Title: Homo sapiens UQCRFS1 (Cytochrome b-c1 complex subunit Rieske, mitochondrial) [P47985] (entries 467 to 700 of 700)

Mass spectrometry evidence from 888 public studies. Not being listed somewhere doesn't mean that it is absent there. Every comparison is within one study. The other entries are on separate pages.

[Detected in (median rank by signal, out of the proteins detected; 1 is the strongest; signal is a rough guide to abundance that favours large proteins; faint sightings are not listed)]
- gastric tumor stroma	rank 1000 of 1500 (1 study)
- KBM-7 cells	rank 2300 of 7500 (1 study)
- A549-ACE2 cells	rank 2100 of 6300 (1 study)
- C-28/I2 cells	rank 1600 of 3800 (1 study)
- urothelial tumoroids	rank 1600 of 3800 (1 study)
- THP-1 macrophages (Homo sapiens with Vaccinia virus)	rank 2300 of 7200 (1 study)
- WI-38 cells	rank 1300 of 2500 (1 study)
- cartilage chondrocytes	rank 1500 of 3100 (1 study)
- T2 cells	rank 1900 of 4700 (1 study)
- differentiated neurons	rank 1500 of 3200 (1 study)
- Ishikawa cells	rank 2200 of 6800 (1 study)
- SK-N-BE(2)-C cells	rank 1900 of 4700 (1 study)
- Calu-3 cells	rank 2300 of 7400 (2 studies, 1200 to 3500)
- HCC1937 cells	rank 1700 of 4100 (1 study)
- pleura	rank 2000 of 5500 (1 study)
- pancreatic stroma	rank 1200 of 2000 (1 study)
- internal thoracic artery endothelial cells	rank 1500 of 3000 (1 study)
- vertebra bone marrow	rank 2100 of 5400 (1 study)
- MO3.13 cells	rank 1200 of 1700 (2 studies, 1100 to 1200)
- telencephalic organoids	rank 2200 of 5900 (1 study)
- cardiac fibroblasts	rank 1800 of 3900 (1 study)
- induced neurons	rank 2200 of 5900 (5 studies, 260 to 2700)
- A549-ACE2 cells (Homo sapiens with Severe acute respiratory syndrome coronavirus 2)	rank 2300 of 6300 (1 study)
- LN-229 cells	rank 1500 of 2900 (1 study)
- EGI-1 cells	rank 2200 of 5800 (1 study)
- endothelial cells	rank 1900 of 4300 (1 study)
- infrarenal aorta	rank 1400 of 2300 (1 study)
- BT-549 cells	rank 2300 of 5900 (4 studies, 720 to 2800)
- articular chondrocytes	rank 2500 of 7200 (1 study)
- Hs 578T cells	rank 2300 of 5600 (2 studies, 920 to 3600)
- HFFF-TERT fibroblasts (Homo sapiens with Vaccinia virus)	rank 2500 of 6900 (2 studies, 2200 to 2800)
- NCI-H292 cells	rank 1400 of 2000 (1 study)
- HUVEC	rank 2600 of 7500 (4 studies, 770 to 4100)
- OCI cells	rank 1600 of 2900 (1 study)
- HFFF-TERT fibroblasts	rank 2600 of 6900 (2 studies, 2100 to 3000)
- lymphoma cell lines	rank 3000 of 9100 (1 study)
- iPSC-derived midbrain progenitor cells	rank 2600 of 6700 (1 study)
- MCF7 and T47D cells	rank 2800 of 7400 (1 study)
- organotypic epidermis	rank 2700 of 6700 (1 study)
- cortical plate	rank 1700 of 2600 (1 study)
- HEK293 Flp-In cells	rank 3100 of 8400 (1 study)
- JSQ-3 cells	rank 1900 of 3300 (1 study)
- NBL-S cells	rank 2100 of 3900 (1 study)
- HBEC3-KT cells	rank 2300 of 4600 (1 study)
- HFF cells infected with parasites (Toxoplasma gondii with Homo sapiens)	rank 2200 of 4000 (1 study)
- SW480 and SW620 cells	rank 2100 of 3700 (1 study)
- 1BR3-hTERT cells	rank 3000 of 7400 (1 study)
- ovarian clear cell carcinoma cells	rank 2800 of 6100 (1 study)
- NALM-6 cells	rank 3200 of 8100 (1 study)
- LS180 cells	rank 3700 of 11000 (1 study)
- choroid plexus organoids	rank 2900 of 6300 (1 study)
- HCCLM3 cells	rank 2800 of 5800 (1 study)
- mammary epithelial and breast cancer cell lines	rank 2400 of 4300 (1 study)
- low-density neutrophils	rank 2100 of 3200 (1 study)
- bronchial epithelial cells	rank 2300 of 3700 (1 study)
- MDA-MB-415 cells	rank 2400 of 4000 (1 study)
- Flp-In 293 cells	rank 3600 of 7700 (1 study)
- 1321N1 cells	rank 4400 of 11000 (1 study)
- lung microvascular endothelial cells	rank 2900 of 4600 (1 study)
- LM2 cells	rank 3800 of 7100 (1 study)
- GSC456 glioblastoma stem cells	rank 3900 of 7000 (1 study)
- Caco-2 cells	rank 3900 of 6800 (3 studies, 980 to 4100)
- Flp-In T-REx 293 cells	rank 5400 of 8300 (1 study)

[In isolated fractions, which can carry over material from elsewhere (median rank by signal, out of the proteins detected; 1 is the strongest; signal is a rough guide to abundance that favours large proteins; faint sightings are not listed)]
- brain white matter, myelin	rank 97 of 4600 (1 study)
- U2OS cells, mitochondria-enriched membranes	rank 96 of 3900 (1 study)
- HEK293 cells, mitochondria	rank 100 of 4400 (4 studies, 34 to 150)
- retina, RIPA buffer extract	rank 100 of 4600 (1 study)
- middle frontal gyrus, membranes	rank 70 of 1700 (1 study)
- HCT116 cells, mitochondria	rank 100 of 1900 (2 studies, 40 to 160)
- SH-SY5Y cells, mitochondria	rank 140 of 3000 (1 study)
- kidney tubulointerstitium, cellular fraction	rank 120 of 2000 (1 study)
- angular gyrus, Sarkosyl-soluble fraction	rank 170 of 4000 (1 study)
- MDA-MB-231 cells, membranes	rank 210 of 4300 (1 study)
- IMR-90 cells, soluble fraction	rank 270 of 7100 (1 study)
- glomerulus, cellular fraction	rank 160 of 2300 (1 study)
- HEK293T cells, mitochondria	rank 190 of 2800 (2 studies, 110 to 270)
- fetal cortex cerebroids, soluble ECM fraction	rank 200 of 2800 (1 study)
- U2OS cells, mitochondria	rank 170 of 2100 (1 study)
- skin, amyloid fibril extract	rank 180 of 1900 (1 study)
- hippocampus, RIPA buffer extract	rank 330 of 4200 (1 study)
- PC-3 cells, membranes	rank 400 of 4600 (1 study)
- myeloma cell lines, cell surface	rank 180 of 850 (1 study)
- DOK cells, migrasomes	rank 320 of 2300 (1 study)
- NCCIT cells, membranes	rank 410 of 3400 (1 study)
- Caco-2 cells, membranes	rank 380 of 2600 (1 study)
- substantia nigra pars compacta, neuromelanin granules	rank 260 of 1200 (1 study)
- retina, lysis buffer extract	rank 520 of 4400 (1 study)
- retinal pigment epithelium, mitochondria-enriched fraction	rank 520 of 4100 (1 study)
- SK-BR-3 cells, membranes	rank 410 of 2500 (1 study)
- glioblastoma cells, mitochondria-associated membranes	rank 710 of 7500 (1 study)
- cerebral cortex, microvessels	rank 650 of 6100 (1 study)
- U2OS cells, chromatin	rank 520 of 3600 (2 studies, 370 to 670)
- HCT116 cells, membranes	rank 490 of 3100 (2 studies, 220 to 760)
- adipocytes, mitochondria	rank 400 of 2000 (1 study)
- RPE1 cells, chromatin	rank 630 of 4600 (1 study)
- IMR-90 cells, insoluble fraction	rank 800 of 7300 (1 study)
- MOLM-13 cells, mitochondria	rank 440 of 2100 (1 study)
- PNT2 cells, membranes	rank 560 of 3000 (1 study)
- engineered vascular tissue, ECM-enriched extract (guanidine)	rank 910 of 7800 (1 study)
- AMO-1 cells, cell surface	rank 610 of 3400 (1 study)
- kidney organoids, cellular fraction	rank 690 of 4100 (1 study)
- MM.1S cells, cell surface	rank 580 of 2900 (1 study)
- N/TERT keratinocytes, cell surface	rank 600 of 2800 (1 study)
- pancreatic cancer cell lines, nucleus	rank 590 of 2800 (1 study)
- blood plasma, extracellular vesicles	rank 580 of 2700 (2 studies, 470 to 690)
- HEK293 cells, soluble fraction	rank 780 of 4300 (1 study)
- foreskin fibroblasts, cytoplasm	rank 930 of 5900 (1 study)
- HEK293T cells, microsomes	rank 990 of 6400 (1 study)
- brain microvascular endothelial cells, extracellular vesicles	rank 660 of 2900 (1 study)
- HEK293T cells, lysosomes	rank 660 of 2700 (1 study)
- U2OS cells, nucleus	rank 700 of 3100 (1 study)
- T128 cells, cell surface	rank 700 of 2800 (1 study)
- engineered vascular tissue, soluble extract	rank 1200 of 8100 (1 study)
- PC-3 cells, extracellular vesicles	rank 900 of 3600 (1 study)
- K562 cells, NP-40-soluble fraction	rank 1100 of 5400 (1 study)
- iPSC-derived cardiac fibroblast matrix, decellularized extracellular matrix	rank 1200 of 5700 (1 study)
- iPSC-derived cortical neurons, insoluble fraction	rank 920 of 3200 (1 study)
- HEK293F cells, nucleus	rank 1200 of 5100 (1 study)
- LNCaP cells, extracellular vesicles	rank 1100 of 3800 (1 study)
- BLaER1 cells, chromatin	rank 1300 of 4800 (1 study)
- metastatic melanoma tissue, extracellular vesicles	rank 1500 of 6000 (1 study)

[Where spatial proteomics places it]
- mitochondrion	U2OS cells, NCI-H1568 cells, NCI-H1975 cells, NCI-H2009 cells, NCI-H727 cells, Flp-In 293 cells, MRC-5 cells, fibroblasts, liver, SGBS adipocytes, THP-1 cells, iNeurons, iPSC-CMs, CFBE41o- cells, A549 cells

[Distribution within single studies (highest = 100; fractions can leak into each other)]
- skull 100, vertebra 76, pelvis 47
- HepG2 cells 100, HuH-1 cells 89, SNU-182 cells 76, PLC/PRF/5 cells 63, down to Hep3B cells 26
- HepG2 cells 100, HuH-1 cells 90, SNU-182 cells 76, PLC/PRF/5 cells 62, down to Hep3B cells 26
- KURAMOCHI cells 100, OVSAHO cells 68, JHOC-5 cells 63, CaOV3 cells 55, down to NIH:OVCAR-3 cells 29
- MCF10A cells 100, BT-549 cells 41, MDA-MB-231 cells 26
- fractions of HEK293T cells: microsomes 100, whole 69, REEP5-positive ER membrane vesicles 30
- fractions of HEK293T cells: whole 100, microsomes 93, SEC61b-positive ER membrane vesicles 51
- fractions of MDA-MB-231 cells: motile vesicles 100, blebbisomes 86, large extracellular vesicles 42, small extracellular vesicles 1

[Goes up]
- osteogenic induction for 14 days vs growth medium (day 0), mock control cells — human ASC/TERT1 adipose-derived mesenchymal stem cells carrying an empty vector — 1.6-fold (n=3)
- osteogenic induction for 14 days vs growth medium (day 0), control shRNA cells — human ASC/TERT1 adipose-derived mesenchymal stem cells carrying a control shRNA vector — 1.9-fold (n=3)
- adipogenic differentiation (14 days) vs undifferentiated — human bone marrow-derived mesenchymal stromal cells expanded in culture — 1.7-fold (n=5)
- TWS119 (7 µmol/L) vs DMSO — chronically stimulated human primary CD8+ T cells expanded in culture — 1.6-fold (n=3)
- interferon gamma (600 ng/ml, 48 h) vs DMSO vehicle control — colorectal cancer patient-derived organoid cells expanded in culture — 1.5-fold (n=3)
- neurons vs neural progenitor cells — cortical neurons differentiated from human induced pluripotent stem cells vs neural progenitor cells differentiated from human induced pluripotent stem cells — 2.4-fold (n=6)
- conversion into adipocyte-like cells vs non-converted fibroblasts — normal human dermal fibroblasts cultured in vitro — 4.7-fold (n=6)
- 30 days of differentiation vs undifferentiated stem cells — human neocortex-derived neuroepithelial stem cell cultures — 1.7-fold (n=3)
- 120 days of differentiation vs undifferentiated stem cells — human neocortex-derived neuroepithelial stem cell cultures — 1.7-fold (n=2)
- rosiglitazone vs solvent control — adipocytes differentiated in culture from stromal vascular fraction cells of human subcutaneous adipose tissue — 3-fold (n=7)
- YRDC knockdown vs control knockdown, both in high threonine medium — human GSC456 glioblastoma stem cells — 1.5-fold (n=4)
- BRG1 knockout after 8 months vs early time point — human HCT116 colorectal cancer cells — 1.6-fold (n=2)
- MVA infection with cytosine arabinoside (18 h) vs mock-infected — human HFFF-TERT telomerase-immortalised foreskin fibroblasts — 1.3-fold (n=2)
- narciclasine (24 h) vs DMSO — human HMC3 microglial cells — 1.8-fold (n=3)
- Torin2 (24 h) vs DMSO — human HMC3 microglial cells — 1.8-fold (n=3)
- RSL3 vs vehicle (DMSO) — human HT-1080 fibrosarcoma cells — 1.4-fold (n=3)
- induced hepatocytes vs iPSCs, both control — induced hepatocytes differentiated from human iPSCs in culture vs human induced pluripotent stem cells — 1.7-fold (n=5)
- day 8 vs day 0 of neuronal differentiation — H9 human embryonic stem cells differentiating into induced neurons by NGN2 induction — 1.6-fold (n=2)
- day 10 vs day 0 of neuronal differentiation — H9 human embryonic stem cells differentiating into induced neurons by NGN2 induction — 1.6-fold (n=2)
- day 12 vs day 0 of neuronal differentiation — H9 human embryonic stem cells differentiating into induced neurons by NGN2 induction — 1.4-fold (n=2)
- day 14 of neuronal induction vs undifferentiated iPSCs — human iPSC-derived cells carrying doxycycline-inducible NGN2, cultured feeder-free — 1.6-fold (n=3)
- day 60 vs day 5 of maturation, wild type — human iPSC-derived cardiomyocytes — 4.5-fold (n=3)
- day 60 vs day 5 of maturation, cTnC D65A mutant — human iPSC-derived cardiomyocytes — 2.3-fold (n=3)
- day 28 of neuronal differentiation vs undifferentiated iPSCs — human KOLF2.1J iPSCs differentiated into neurons in culture — 2.1-fold (n=5)
- day 7 of differentiation vs day 0 iPSCs — human Ff-I01 iPSCs differentiated into hepatocyte-like cells in 2D culture — 1.7-fold (n=3)
- day 9 of differentiation vs day 0 iPSCs — human Ff-I01 iPSCs differentiated into hepatocyte-like cells in 2D culture — 1.5-fold (n=3)
- day 11 of differentiation vs day 0 iPSCs — human Ff-I01 iPSCs differentiated into hepatocyte-like cells in 2D culture — 1.8-fold (n=3)
- day 13 of differentiation vs day 0 iPSCs — human Ff-I01 iPSCs differentiated into hepatocyte-like cells in 2D culture — 2.7-fold (n=3); this study has 2 more such comparisons
- differentiation day 3 (72 h) vs proliferating myoblasts (day -1) — immortalized human KM155C25 skeletal muscle satellite cells — 1.4-fold (n=3)
- differentiation day 4 (96 h) vs proliferating myoblasts (day -1) — immortalized human KM155C25 skeletal muscle satellite cells — 1.4-fold (n=3)
- RMC-7977 (168 h) vs DMSO — human PANC-1 pancreatic cancer cells — 1.6-fold (n=3)
- day 59 duct-like organoids vs day 13 pancreatic progenitors — pancreatic cells differentiated in vitro from human embryonic stem cell line HUES8 — 1.8-fold (n=3)
- day 18 vs day 0 of neuronal induction, 2D culture — human ReNcell neural stem cells differentiated into neurons — 1.3-fold (n=2)
- day 18 vs day 0 of neuronal induction, 3D culture — human ReNcell neural stem cells differentiated into neurons — 1.4-fold (n=2)
- differentiated vs undifferentiated, wild type — human SH-SY5Y neuroblastoma cells — 1.5-fold (n=3)
- retinoic acid in 10% FBS for 6 days vs undifferentiated — human SH-SY5Y neuroblastoma cells — 1.7-fold (n=3)
- retinoic acid in 3% FBS for 6 days vs undifferentiated — human SH-SY5Y neuroblastoma cells — 1.7-fold (n=3)
- long-term endurance training vs untrained, in men — vastus lateralis skeletal muscle of adult men — 1.3-fold (n=9)
- long-term endurance training vs untrained, in women — vastus lateralis skeletal muscle of adult women — 1.4-fold (n=8)
- MVA infection (12 h) vs mock-infected (12 h) — PMA-differentiated human THP-1 macrophages — 1.4-fold (n=2)
- MVA infection with cytosine arabinoside (12 h) vs mock-infected (12 h) — PMA-differentiated human THP-1 macrophages — 1.3-fold (n=2)
- PMA-differentiated M0 macrophages vs undifferentiated THP-1 monocytes — PMA-differentiated human THP-1 macrophages vs human THP-1 cells — 3.5-fold (n=3)

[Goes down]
- TGS1 knockdown vs control shRNA — human acute myeloid leukaemia cells — 1.7-fold (n=3)
- LPS (24 h) vs untreated — differentiated polarized monolayers of human ARPE-19 cells — 1.3-fold (n=3)
- BT-549 triple-negative breast cancer cells vs non-tumorigenic MCF-10A cells — human BT-549 breast cancer cells vs human MCF-10A breast epithelial cells — 2.4-fold (n=9)
- colon tumour vs non-tumour mucosa — extracellular vesicles isolated from the interstitium of human colon tissue — 2.1-fold (n=10)
- primary colorectal cancer tumour vs normal colon tissue — formalin-fixed paraffin-embedded tissue from colorectal cancer patients — 1.7-fold (n=16)
- colorectal cancer vs adenoma — colorectal carcinoma tissue vs colorectal adenoma tissue — 1.6-fold (n=30)
- 90 days of differentiation vs undifferentiated stem cells — human neocortex-derived neuroepithelial stem cell cultures — 4.2-fold (n=3)
- GC7 vs untreated — human DU145 prostate cancer cells — 1.6-fold (n=3)
- CSC-enriched spheroids in serum-free 3D culture vs adherent parental cells in serum-containing medium — human HCT116 colorectal cancer cells — 2-fold (n=3)
- GTPBP8 knockout vs wild type — mitochondria isolated from human HEK293 cells — 2.3-fold (n=3)
- COX6B1 knockout vs wild type — human HEK293 cells — 1.5-fold (n=3)
- ATP5F1B knockout vs wild type — human HEK293 cells — 1.6-fold (n=3)
- MG132 vs DMSO in complete medium — human HEK293T cells — 1.6-fold (n=4)
- MLN4924 vs DMSO in complete medium — human HEK293T cells — 1.7-fold (n=4)
- MG132 vs DMSO in cysteine-free medium — human HEK293T cells — 1.9-fold (n=4)
- elesclomol with CuCl2 vs vehicle (DMSO) — human HT-1080 fibrosarcoma cells — 1.3-fold (n=3)
- MYLIP knockdown vs non-targeting control — lysosomes isolated by Lyso-IP from human K562 CRISPRi cells (total lysosomal extract) — 1.5-fold (n=3)
- polyomavirus BK nephropathy vs stable graft function control — formalin-fixed paraffin-embedded kidney transplant biopsies from patients — 2.6-fold (n=5, technical repeats)
- hepatocellular carcinoma tumor vs adjacent non-tumor tissue — liver tissue from patients with hepatocellular carcinoma — 2-fold (n=124)
- lymphocyte-rich hepatocellular carcinoma vs adjacent normal tissue — formalin-fixed paraffin-embedded liver tissue from patients with hepatocellular carcinoma — 1.9-fold (n=13)
- long-term estrogen-deprived (LTED) vs parental, both serum-starved and unstimulated — human MCF7 breast cancer cells — 1.6-fold (n=3)
- long-term estrogen-deprived (LTED) cells in their own estrogen-free medium vs parental cells in normal medium — human MCF7 breast cancer cells — 1.7-fold (n=3)
- long-term estrogen deprivation vs parental regular medium — human MCF7 breast cancer cells — 1.7-fold (n=3)
- TR-57 (150 nM, 48 h) vs DMSO vehicle — human MDA-MB-231 triple-negative breast cancer cells — 3.5-fold (n=11)
- MDA-MB-231 triple-negative breast cancer cells vs non-tumorigenic MCF-10A cells — human MDA-MB-231 breast cancer cells vs human MCF-10A breast epithelial cells — 3.8-fold (n=9)
- doxycycline-induced CDS2 knockout vs DMSO vehicle — human OMM2.5 uveal melanoma cells expressing Cas9 with a doxycycline-inducible CDS2 sgRNA — 1.7-fold (n=3)
- PC3 prostate cancer cells vs benign RWPE-1 cells, both in MEM — human PC3 prostate cancer cells vs human RWPE-1 benign prostate epithelial cells — 1.9-fold (n=3)
- 48 h after enzymatic dissociation vs undissociated monolayer — human induced pluripotent stem cell-derived retinal pigment epithelium monolayers — 1.3-fold (n=3)
- periprosthetic joint infection vs non-infectious arthroplasty failure — sonicate fluid from arthroplasty components removed at revision surgery from people — 1.5-fold (n=24)
- temozolomide for 21 days vs untreated — human U251 glioblastoma cells under continuous temozolomide treatment — 1.7-fold (n=5)

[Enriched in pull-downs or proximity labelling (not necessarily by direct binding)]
- FLAG-AK2 pull-down vs empty vector pull-down, both SDA crosslinked in cells — anti-FLAG pull-downs from human 293 cells transfected with FLAG-AK2 vs anti-FLAG pull-downs from human 293 cells transfected with empty vector — 3.9-fold (n=3)
- GTPBP8-BirA* vs mitochondrial targeting sequence-BirA* control — streptavidin pull-downs of biotinylated proteins from mitochondria of human HEK293 Flp-In T-REx cells expressing BirA* fusions — 3.5-fold (n=3)
- GTPBP8 S124A-BirA* vs mitochondrial targeting sequence-BirA* control — streptavidin pull-downs of biotinylated proteins from mitochondria of human HEK293 Flp-In T-REx cells expressing BirA* fusions — 3.7-fold (n=3)
- Flag-p62 pull-down vs empty vector pull-down — anti-Flag pull-downs from human HEK293T cells — quantified only in Flag-p62 (n=3)
- VPS72 antibody IP vs GFP antibody IP — native mononucleosome chromatin immunoprecipitates from human HEK293T cells — quantified only in VPS72 IP (n=2)
- AFG3L2-His pull-down vs cells without His-tagged bait — anti-His pull-downs from human HEK293T Flp-In T-REx cells after DSP cross-linking and digitonin lysis — 5.2-fold (n=4)
- AFG3L2 E408Q-His pull-down vs cells without His-tagged bait — anti-His pull-downs from human HEK293T Flp-In T-REx cells after DSP cross-linking and digitonin lysis — 3.5-fold (n=4)
- HSP27 immunoprecipitation vs beads-only control — anti-HSP27 immunoprecipitations from human LNCaP prostate cancer cells — 2.1-fold (n=3)
- EVI1 IP vs IgG IP, in 4x PLASS control cells — anti-EVI1 immunoprecipitates from nuclear lysates of human MUTZ3 cells vs IgG control immunoprecipitates from nuclear lysates of human MUTZ3 cells — quantified only in EVI1 IP PLASS (n=3)
- NS2A BioID vs negative control — BioID proximity-labelled proteins from human T-REx HEK293 cells — 5.7-fold (n=3)
- NS4B BioID vs negative control — BioID proximity-labelled proteins from human T-REx HEK293 cells — 5.5-fold (n=4)

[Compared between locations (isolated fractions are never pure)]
- primary adipocytes vs stromal vascular fraction — Homo sapiens — 1.6-fold higher (n=7)
- density fraction 4 (endo-lysosomal-enriched EVs) vs fraction 1 (plasma membrane-enriched EVs) — extracellular vesicles isolated by density gradient from postmortem brain tissue of individuals with Alzheimer's disease — 1.9-fold higher (n=8)
- density fraction 7 (mitochondria-enriched EVs) vs fraction 4 (endo-lysosomal-enriched EVs) — extracellular vesicles isolated by density gradient from postmortem brain tissue of individuals with Alzheimer's disease — 6.5-fold higher (n=8)
- density fraction 8 vs fraction 1 — extracellular vesicles isolated by density gradient from postmortem brain tissue of individuals with Alzheimer's disease — 23-fold higher (n=5)
- membrane/organelle fraction vs cytosol, resting cells — Homo sapiens CD4+ T cells — 2.7-fold higher (n=3)
- isolated cerebral vessels vs bulk cortical tissue — cortical brain tissue of healthy adult humans — 1.9-fold lower (n=4)
- nuclear vs cytoplasmic fraction, mock-infected — Homo sapiens foreskin fibroblasts — 1.8-fold lower (n=3)
- nuclear fraction vs cytoplasmic fraction — Homo sapiens HEK293F cells — 2.4-fold higher (n=4)
- HepG2 cells vs PH5CH hepatocytes — Homo sapiens — 1.8-fold higher (n=3)
- KURAMOCHI vs NIHOVCAR3 cells — Homo sapiens — 3.4-fold higher (n=6)
- KURAMOCHI vs CAOV3 cells — Homo sapiens — 1.7-fold higher (n=6)
- MoVes vs small EVs — extracellular vesicles from human MDA-MB-231 breast cancer cells — 140-fold higher (n=3)
- hSYN1::dTomato+ neurons vs SOX2::EGFP+ progenitors at day 40 — Homo sapiens — 1.3-fold higher (n=3)
- hSYN1::dTomato+ neurons vs SOX2::EGFP+ progenitors at day 60 — Homo sapiens — 1.3-fold higher (n=3)
- hSYN1::dTomato+ neurons vs SOX2::EGFP+ progenitors at day 90 — Homo sapiens — 1.4-fold higher (n=3)
- ductal organoids vs exocrine tissue — Homo sapiens — 4-fold higher (n=2)
- PC3 vs 22RV1 cells, both vehicle controls in full medium — Homo sapiens — 1.8-fold lower (n=2)
- skull vs pelvis — Homo sapiens — 1.8-fold higher (n=15)
- subacromial bursa vs supraspinatus tendon — Homo sapiens — 1.7-fold higher (n=7)

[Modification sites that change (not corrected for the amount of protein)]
- K163 ubiquitination (diGly remnant on lysine) (P47985): CCNF knockout vs wild type — human SH-SY5Y cells — 2-fold higher (n=4)
- S107 phosphorylation (P47985): 8 days vs 0 min of differentiation — human pluripotent stem cells differentiating into cerebral organoids — 1.4-fold lower (n=4)